# YKL107W (Uncharacterized oxidoreductase YKL107W) in Saccharomyces cerevisiae

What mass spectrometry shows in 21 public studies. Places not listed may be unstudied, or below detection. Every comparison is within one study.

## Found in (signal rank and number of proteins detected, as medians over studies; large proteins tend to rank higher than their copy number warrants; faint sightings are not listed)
  meiotic cells [no. 1400 of 2600 (1 study)]
  cultured cells [no. 1600 of 3600 (19 studies, middle half 1100 to 2100)]

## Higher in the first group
  5 h vs 0 h in sporulation medium [diploid SK1 budding yeast cells]: 1.6-fold (n=3)
  10 h vs 0 h in sporulation medium [diploid SK1 budding yeast cells]: 2.6-fold (n=3)
  ethanol vs glucose as carbon source, wild type [Saccharomyces cerevisiae cells]: quantified only in WT ethanol (n=4)

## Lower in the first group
  glycerol-evolved clones vs parental strain, grown in the glycerol evolution medium [diploid wine yeast Saccharomyces cerevisiae cultures grown in the glycerol evolution medium (glycerol, phenylalanine, threonine)]: 2.9-fold (n=3)
  pho81 deletion vs wild type, both under phosphate starvation [Saccharomyces cerevisiae W303-derived yeast cells]: 2.5-fold (n=3)
  atg13 pho81 double deletion vs wild type, both under phosphate starvation [Saccharomyces cerevisiae W303-derived yeast cells]: 2.2-fold (n=3)
  Su9 presequence-Mge1 vs native Mge1, both under PSD1 overexpression stress [whole-cell lysates of W303 yeast expressing V5-Pdr3]: 1.9-fold (n=3)